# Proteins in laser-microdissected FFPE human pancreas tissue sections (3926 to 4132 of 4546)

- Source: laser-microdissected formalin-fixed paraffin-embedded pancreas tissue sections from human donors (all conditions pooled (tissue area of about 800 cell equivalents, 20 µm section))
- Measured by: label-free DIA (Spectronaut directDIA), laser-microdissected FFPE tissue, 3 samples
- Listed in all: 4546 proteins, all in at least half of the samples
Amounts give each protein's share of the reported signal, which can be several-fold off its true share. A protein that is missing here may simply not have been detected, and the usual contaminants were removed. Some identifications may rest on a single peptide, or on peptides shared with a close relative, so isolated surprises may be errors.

| Gene | Accession | Name | Abundance (ppm) | Detected in |
| --- | --- | --- | --- | --- |
| F2 | P00734 | Prothrombin | 32 | 3/3 |
| MROH1 | Q8NDA8 | Maestro heat-like repeat-containing protein family member 1 | 32 | 3/3 |
| PIGQ | Q9BRB3 | Phosphatidylinositol N-acetylglucosaminyltransferase subunit Q | 32 | 3/3 |
| CDC40 | O60508 | Pre-mRNA-processing factor 17 | 32 | 3/3 |
| RXRA | P19793 | Retinoic acid receptor RXR-alpha | 32 | 3/3 |
| DVL1 | O14640 | Segment polarity protein dishevelled homolog DVL-1 | 32 | 3/3 |
| SCO1 | O75880 | Protein SCO1 homolog, mitochondrial | 32 | 3/3 |
| ARIH1 | Q9Y4X5 | E3 ubiquitin-protein ligase ARIH1 | 32 | 3/3 |
| CASP6 | P55212 | Caspase-6 | 32 | 3/3 |
| ROCK1 | Q13464 | Rho-associated protein kinase 1 | 32 | 3/3 |
| SPATS2L | Q9NUQ6 | SPATS2-like protein | 31 | 2/3 |
| CALCOCO1 | Q9P1Z2 | Calcium-binding and coiled-coil domain-containing protein 1 | 31 | 3/3 |
| GALNT3 | Q14435 | Polypeptide N-acetylgalactosaminyltransferase 3 | 31 | 3/3 |
| WDFY1 | Q8IWB7 | WD repeat and FYVE domain-containing protein 1 | 31 | 3/3 |
| LIMD1 | Q9UGP4 | LIM domain-containing protein 1 | 31 | 3/3 |
| TBC1D10A | Q9BXI6 | TBC1 domain family member 10A | 31 | 3/3 |
| SIRT2 | Q8IXJ6 | NAD-dependent protein deacetylase sirtuin-2 | 31 | 3/3 |
| OPTN | Q96CV9 | Optineurin | 31 | 3/3 |
| SNAP29 | O95721 | Synaptosomal-associated protein 29 | 31 | 3/3 |
| PANK4 | Q9NVE7 | 4'-phosphopantetheine phosphatase | 31 | 3/3 |
| HNF4A | P41235 | Hepatocyte nuclear factor 4-alpha | 31 | 3/3 |
| SRGAP1 | Q7Z6B7 | SLIT-ROBO Rho GTPase-activating protein 1 | 31 | 3/3 |
| ATP6V0A1 | Q93050 | V-type proton ATPase 116 kDa subunit a 1 | 31 | 3/3 |
| EPB41L3 | Q9Y2J2 | Band 4.1-like protein 3 | 31 | 3/3 |
| LRCH4 | O75427 | Leucine-rich repeat and calponin homology domain-containing protein 4 | 31 | 3/3 |
| HAL | P42357 | Histidine ammonia-lyase | 31 | 2/3 |
| RPAP1 | Q9BWH6 | RNA polymerase II-associated protein 1 | 31 | 3/3 |
| LRRC58 | Q96CX6 | Leucine-rich repeat-containing protein 58 | 31 | 3/3 |
| DNAJA1 | P31689 | DnaJ homolog subfamily A member 1 | 31 | 3/3 |
| GNG2 | P59768 | Guanine nucleotide-binding protein G(I)/G(S)/G(O) subunit gamma-2 | 31 | 2/3 |
| DPP9 | Q86TI2 | Dipeptidyl peptidase 9 | 31 | 3/3 |
| DNAJC2 | Q99543 | DnaJ homolog subfamily C member 2 | 31 | 3/3 |
| TMOD2 | Q9NZR1 | Tropomodulin-2 | 31 | 3/3 |
| GTPBP3 | Q969Y2 | 5-taurinomethyluridine-[tRNA] synthase subunit GTPB3, mitochondrial | 31 | 3/3 |
| RMC1 | Q96DM3 | Regulator of MON1-CCZ1 complex | 31 | 3/3 |
| HSPB8 | Q9UJY1 | Heat shock protein beta-8 | 31 | 2/3 |
| TTC17 | Q96AE7 | Tetratricopeptide repeat protein 17 | 31 | 3/3 |
| DVL3 | Q92997 | Segment polarity protein dishevelled homolog DVL-3 | 31 | 3/3 |
| GCC2 | Q8IWJ2 | GRIP and coiled-coil domain-containing protein 2 | 31 | 3/3 |
| GTF2B | Q00403 | Transcription initiation factor IIB | 31 | 3/3 |
| POLI | Q9UNA4 | DNA polymerase iota | 31 | 3/3 |
| TMED9 | Q9BVK6 | Transmembrane emp24 domain-containing protein 9 | 30 | 3/3 |
| ACACA | Q13085 | Acetyl-CoA carboxylase 1 | 30 | 3/3 |
| RSF1 | Q96T23 | Remodeling and spacing factor 1 | 30 | 3/3 |
| PPP4R3B/PPP4R3A | Q5MIZ7 | Serine/threonine-protein phosphatase 4 regulatory subunit 3B | 30 | 3/3 |
| PLG | P00747 | Plasminogen | 30 | 3/3 |
| ENTPD1 | P49961 | Ectonucleoside triphosphate diphosphohydrolase 1 | 30 | 3/3 |
| CHMP4A | Q9BY43 | Charged multivesicular body protein 4a | 30 | 3/3 |
| VASP | P50552 | Vasodilator-stimulated phosphoprotein | 30 | 3/3 |
| EXOSC7 | Q15024 | Exosome complex component RRP42 | 30 | 3/3 |
| SLMAP | Q14BN4 | Sarcolemmal membrane-associated protein | 30 | 3/3 |
| MMS19 | Q96T76 | MMS19 nucleotide excision repair protein homolog | 30 | 3/3 |
| SLC39A7 | Q92504 | Zinc transporter SLC39A7 | 30 | 3/3 |
| HEATR5B | Q9P2D3 | HEAT repeat-containing protein 5B | 30 | 3/3 |
| EXOSC3 | Q9NQT5 | Exosome complex component RRP40 | 30 | 3/3 |
| TTC1 | Q99614 | Tetratricopeptide repeat protein 1 | 30 | 3/3 |
| FKBP5 | Q13451 | Peptidyl-prolyl cis-trans isomerase FKBP5 | 30 | 3/3 |
| INTS9 | Q9NV88 | Integrator complex subunit 9 | 30 | 3/3 |
| GUF1 | Q8N442 | Translation factor GUF1, mitochondrial | 30 | 3/3 |
| CHMP7 | Q8WUX9 | Charged multivesicular body protein 7 | 30 | 3/3 |
| SGSH | P51688 | N-sulphoglucosamine sulphohydrolase | 30 | 3/3 |
| DUS3L | Q96G46 | tRNA-dihydrouridine(47) synthase [NAD(P)(+)]-like | 30 | 3/3 |
| RNASE1 | P07998 | Ribonuclease pancreatic | 29 | 3/3 |
| EPS8L1 | Q8TE68 | Epidermal growth factor receptor kinase substrate 8-like protein 1 | 29 | 3/3 |
| HNRNPA0 | Q13151 | Heterogeneous nuclear ribonucleoprotein A0 | 29 | 3/3 |
| ANK1 | P16157 | Ankyrin-1 | 29 | 2/3 |
| POLD2 | P49005 | DNA polymerase delta subunit 2 | 29 | 3/3 |
| ARSB | P15848 | Arylsulfatase B | 29 | 3/3 |
| TMEM30B | Q3MIR4 | Cell cycle control protein 50B | 29 | 3/3 |
| TMEM115 | Q12893 | Transmembrane protein 115 | 29 | 3/3 |
| GUCY1A1 | Q02108 | Guanylate cyclase soluble subunit alpha-1 | 29 | 3/3 |
| POM121C/POM121 | A8CG34 | Nuclear envelope pore membrane protein POM 121C | 29 | 3/3 |
| CSNK1D | P48730 | Casein kinase I isoform delta | 29 | 3/3 |
| AFG1L | Q8WV93 | AFG1-like ATPase | 29 | 3/3 |
| NEK7 | Q8TDX7 | Serine/threonine-protein kinase Nek7 | 29 | 3/3 |
| NT5DC1 | Q5TFE4 | 5'-nucleotidase domain-containing protein 1 | 29 | 3/3 |
| POP7 | O75817 | Ribonuclease P protein subunit p20 | 29 | 2/3 |
| OGFOD2 | Q6N063 | 2-oxoglutarate and iron-dependent oxygenase domain-containing protein 2 | 29 | 3/3 |
| CPA5 | Q8WXQ8 | Carboxypeptidase A5 | 29 | 3/3 |
| CHMP1A | Q9HD42 | Charged multivesicular body protein 1a | 29 | 3/3 |
| FBLIM1 | Q8WUP2 | Filamin-binding LIM protein 1 | 29 | 3/3 |
| SLC27A4 | Q6P1M0 | Long-chain fatty acid transport protein 4 | 29 | 3/3 |
| SCG5 | P05408 | Neuroendocrine protein 7B2 | 29 | 3/3 |
| SNRPD2 | P62316 | Small nuclear ribonucleoprotein Sm D2 | 29 | 3/3 |
| MDC1 | Q14676 | Mediator of DNA damage checkpoint protein 1 | 29 | 3/3 |
| GPR179 | Q6PRD1 | Probable G-protein coupled receptor 179 | 29 | 3/3 |
| CIAO3 | Q9H6Q4 | Cytosolic iron-sulfur assembly component 3 | 29 | 3/3 |
| DIP2B | Q9P265 | Disco-interacting protein 2 homolog B | 29 | 3/3 |
| PEX16 | Q9Y5Y5 | Peroxisomal membrane protein PEX16 | 29 | 3/3 |
| RFC1 | P35251 | Replication factor C subunit 1 | 29 | 3/3 |
| CTNND2 | Q9UQB3 | Catenin delta-2 | 29 | 3/3 |
| POGZ | Q7Z3K3 | Pogo transposable element with ZNF domain | 29 | 3/3 |
| MRPS7 | Q9Y2R9 | Small ribosomal subunit protein uS7m | 29 | 3/3 |
| DNM1 | Q05193 | Dynamin-1 | 29 | 3/3 |
| NCBP1 | Q09161 | Nuclear cap-binding protein subunit 1 | 28 | 3/3 |
| PWP2 | Q15269 | Periodic tryptophan protein 2 homolog | 28 | 3/3 |
| SOS1 | Q07889 | Son of sevenless homolog 1 | 28 | 3/3 |
| THOC2 | Q8NI27 | THO complex subunit 2 | 28 | 3/3 |
| KCTD11 | Q693B1 | BTB/POZ domain-containing protein KCTD11 | 28 | 2/3 |
| ATPAF2 | Q8N5M1 | ATP synthase mitochondrial F1 complex assembly factor 2 | 28 | 3/3 |
| PUM3 | Q15397 | Pumilio homolog 3 | 28 | 3/3 |
| PGM2L1 | Q6PCE3 | Glucose 1,6-bisphosphate synthase | 28 | 3/3 |
| ACP5 | P13686 | Tartrate-resistant acid phosphatase type 5 | 28 | 2/3 |
| ARHGEF5 | Q12774 | Rho guanine nucleotide exchange factor 5 | 28 | 3/3 |
| MFSD6 | Q6ZSS7 | Major facilitator superfamily domain-containing protein 6 | 28 | 3/3 |
| HOOK2 | Q96ED9 | Protein Hook homolog 2 | 28 | 3/3 |
| APLP2 | Q06481 | Amyloid beta precursor like protein 2 | 28 | 3/3 |
| SETDB1 | Q15047 | Histone-lysine N-methyltransferase SETDB1 | 28 | 3/3 |
| ARF6 | P62330 | ADP-ribosylation factor 6 | 28 | 3/3 |
| NOXA1 | Q86UR1 | NADPH oxidase activator 1 | 28 | 3/3 |
| MRPS14 | O60783 | Small ribosomal subunit protein uS14m | 28 | 3/3 |
| CAV1 | Q03135 | Caveolin-1 | 28 | 3/3 |
| IFI30 | P13284 | Gamma-interferon-inducible lysosomal thiol reductase | 28 | 3/3 |
| MED12 | Q93074 | Mediator of RNA polymerase II transcription subunit 12 | 28 | 3/3 |
| SRA1 | Q9HD15 | Steroid receptor RNA activator 1 | 28 | 3/3 |
| PTPN1 | P18031 | Tyrosine-protein phosphatase non-receptor type 1 | 28 | 3/3 |
| GARNL3 | Q5VVW2 | GTPase-activating Rap/Ran-GAP domain-like protein 3 | 28 | 2/3 |
| PSAPL1 | Q6NUJ1 | Proactivator polypeptide-like 1 | 28 | 3/3 |
| AGFG1 | P52594 | Arf-GAP domain and FG repeat-containing protein 1 | 28 | 3/3 |
| HCLS1 | P14317 | Hematopoietic lineage cell-specific protein | 28 | 3/3 |
| BCR | P11274 | Breakpoint cluster region protein | 28 | 3/3 |
| VPS16 | Q9H269 | Vacuolar protein sorting-associated protein 16 homolog | 28 | 2/3 |
| TIMM10 | P62072 | Mitochondrial import inner membrane translocase subunit Tim10 | 28 | 3/3 |
| NT5DC3 | Q86UY8 | 5'-nucleotidase domain-containing protein 3 | 28 | 3/3 |
| PLXDC2 | Q6UX71 | Plexin domain-containing protein 2 | 28 | 3/3 |
| MXRA8 | Q9BRK3 | Matrix remodeling-associated protein 8 | 28 | 3/3 |
| WDR35 | Q9P2L0 | WD repeat-containing protein 35 | 28 | 3/3 |
| RRP8 | O43159 | Ribosomal RNA-processing protein 8 | 28 | 3/3 |
| PLBD1 | Q6P4A8 | Phospholipase B-like 1 | 28 | 3/3 |
| GALNS | P34059 | N-acetylgalactosamine-6-sulfatase | 28 | 3/3 |
| CEMIP2 | Q9UHN6 | Cell surface hyaluronidase CEMIP2 | 28 | 3/3 |
| SGCD | Q92629 | Delta-sarcoglycan | 27 | 3/3 |
| ELP6 | Q0PNE2 | Elongator complex protein 6 | 27 | 3/3 |
| SLC27A1 | Q6PCB7 | Long-chain fatty acid transport protein 1 | 27 | 3/3 |
| STARD5 | Q9NSY2 | StAR-related lipid transfer protein 5 | 27 | 3/3 |
| RIGI | O95786 | Antiviral innate immune response receptor RIG-I | 27 | 3/3 |
| ZNF511 | Q8NB15 | Zinc finger protein 511 | 27 | 3/3 |
| DDX41 | Q9UJV9 | Probable ATP-dependent RNA helicase DDX41 | 27 | 3/3 |
| ENOSF1 | Q7L5Y1 | Mitochondrial enolase superfamily member 1 | 27 | 3/3 |
| SLC38A10 | Q9HBR0 | Solute carrier family 38 member 10 | 27 | 3/3 |
| LHFPL2 | Q6ZUX7 | LHFPL tetraspan subfamily member 2 protein | 27 | 2/3 |
| SNX30 | Q5VWJ9 | Sorting nexin-30 | 27 | 3/3 |
| CAMK1D | Q8IU85 | Calcium/calmodulin-dependent protein kinase type 1D | 27 | 3/3 |
| CACTIN | Q8WUQ7 | Splicing factor Cactin | 27 | 3/3 |
| SERBP1 | Q8NC51 | SERPINE1 mRNA-binding protein 1 | 27 | 3/3 |
| PKD1 | P98161 | Polycystin-1 | 27 | 2/3 |
| SUPT6H | Q7KZ85 | Transcription elongation factor SPT6 | 27 | 3/3 |
| GPSM1 | Q86YR5 | G-protein-signaling modulator 1 | 27 | 3/3 |
| TOMM22 | Q9NS69 | Mitochondrial import receptor subunit TOM22 homolog | 27 | 3/3 |
| HCFC1 | P51610 | Host cell factor 1 | 27 | 3/3 |
| RBM45 | Q8IUH3 | RNA-binding protein 45 | 27 | 3/3 |
| FKBP8 | Q14318 | Peptidyl-prolyl cis-trans isomerase FKBP8 | 27 | 3/3 |
| PLD1 | Q13393 | Phospholipase D1 | 27 | 3/3 |
| PRXL2B | Q8TBF2 | Prostamide/prostaglandin F synthase | 27 | 3/3 |
| GPD1 | P21695 | Glycerol-3-phosphate dehydrogenase [NAD(+)], cytoplasmic | 27 | 3/3 |
| SIN3A | Q96ST3 | Paired amphipathic helix protein Sin3a | 27 | 3/3 |
| ASPN | Q9BXN1 | Asporin | 27 | 3/3 |
| MTUS1 | Q9ULD2 | Microtubule-associated tumor suppressor 1 | 27 | 3/3 |
| ZNF439 | Q8NDP4 | Zinc finger protein 439 | 27 | 2/3 |
| ADI1 | Q9BV57 | Acireductone dioxygenase | 26 | 3/3 |
| IGKV3-15 | P01624 | Immunoglobulin kappa variable 3-15 | 26 | 3/3 |
| INTS3 | Q68E01 | Integrator complex subunit 3 | 26 | 3/3 |
| EML3 | Q32P44 | Echinoderm microtubule-associated protein-like 3 | 26 | 3/3 |
| STX4 | Q12846 | Syntaxin-4 | 26 | 3/3 |
| PNKP | Q96T60 | Bifunctional polynucleotide phosphatase/kinase | 26 | 3/3 |
| RIN1 | Q13671 | Ras and Rab interactor 1 | 26 | 3/3 |
| CDKN2AIP | Q9NXV6 | CDKN2A-interacting protein | 26 | 3/3 |
| ANKRD16 | Q6P6B7 | Ankyrin repeat domain-containing protein 16 | 26 | 3/3 |
| ADGRG1 | Q9Y653 | Adhesion G-protein coupled receptor G1 | 26 | 3/3 |
| SCAF4 | O95104 | SR-related and CTD-associated factor 4 | 26 | 3/3 |
| STAM2 | O75886 | Signal transducing adapter molecule 2 | 26 | 3/3 |
| STEAP4 | Q687X5 | Metalloreductase STEAP4 | 26 | 3/3 |
| IGLV7-46/IGLV7-43 | A0A075B6I9 | Immunoglobulin lambda variable 7-46 | 26 | 2/3 |
| PTPRC | P08575 | Receptor-type tyrosine-protein phosphatase C | 26 | 3/3 |
| TRMT6 | Q9UJA5 | tRNA (adenine(58)-N(1))-methyltransferase non-catalytic subunit TRM6 | 26 | 3/3 |
| GOLIM4 | O00461 | Golgi integral membrane protein 4 | 26 | 3/3 |
| EGFR | P00533 | Epidermal growth factor receptor | 26 | 3/3 |
| ZNF512 | Q96ME7 | Zinc finger protein 512 | 26 | 3/3 |
| RRP1B | Q14684 | Ribosomal RNA processing protein 1 homolog B | 26 | 3/3 |
| TRIR | Q9BQ61 | Telomerase RNA component interacting RNase | 26 | 3/3 |
| HERPUD1 | Q15011 | Homocysteine-responsive endoplasmic reticulum-resident ubiquitin-like domain member 1 protein | 26 | 3/3 |
| DAP | P51397 | Death-associated protein 1 | 25 | 3/3 |
| NUP62 | P37198 | Nuclear pore glycoprotein p62 | 25 | 3/3 |
| PTTG1IP | P53801 | Pituitary tumor-transforming gene 1 protein-interacting protein | 25 | 2/3 |
| RALGAPA1 | Q6GYQ0 | Ral GTPase-activating protein subunit alpha-1 | 25 | 3/3 |
| ZNF512B | Q96KM6 | Zinc finger protein 512B | 25 | 3/3 |
| PATL1 | Q86TB9 | Protein PAT1 homolog 1 | 25 | 3/3 |
| CCNT1 | O60563 | Cyclin-T1 | 25 | 3/3 |
| PIR | O00625 | Pirin | 25 | 3/3 |
| P2RX4 | Q99571 | P2X purinoceptor 4 | 25 | 3/3 |
| IFT140 | Q96RY7 | Intraflagellar transport protein 140 homolog | 25 | 3/3 |
| NT5DC2 | Q9H857 | 5'-nucleotidase domain-containing protein 2 | 25 | 3/3 |
| MAN1B1 | Q9UKM7 | Endoplasmic reticulum mannosyl-oligosaccharide 1,2-alpha-mannosidase | 25 | 3/3 |
| RPRD2 | Q5VT52 | Regulation of nuclear pre-mRNA domain-containing protein 2 | 25 | 3/3 |
| BAD | Q92934 | Bcl2-associated agonist of cell death | 25 | 3/3 |
| MAMDC2 | Q7Z304 | MAM domain-containing protein 2 | 25 | 3/3 |
| OSGEPL1 | Q9H4B0 | tRNA N6-adenosine threonylcarbamoyltransferase, mitochondrial | 25 | 3/3 |
| NUB1 | Q9Y5A7 | NEDD8 ultimate buster 1 | 25 | 3/3 |
| CDC23 | Q9UJX2 | Cell division cycle protein 23 homolog | 25 | 3/3 |
| MGAT5 | Q09328 | Alpha-1,6-mannosylglycoprotein 6-beta-N-acetylglucosaminyltransferase A | 25 | 2/3 |
| UNC13B/UNC13C/UNC13A | O14795 | Protein unc-13 homolog B | 25 | 3/3 |
| STRBP | Q96SI9 | Spermatid perinuclear RNA-binding protein | 25 | 3/3 |
| TMEM163 | Q8TC26 | Transmembrane protein 163 | 25 | 3/3 |
| PPP1R9A | Q9ULJ8 | Neurabin-1 | 25 | 3/3 |
| NDUFA5 | Q16718 | NADH dehydrogenase [ubiquinone] 1 alpha subcomplex subunit 5 | 25 | 3/3 |
| CD63 | P08962 | CD63 antigen | 25 | 3/3 |
| LYAR | Q9NX58 | Cell growth-regulating nucleolar protein | 24 | 3/3 |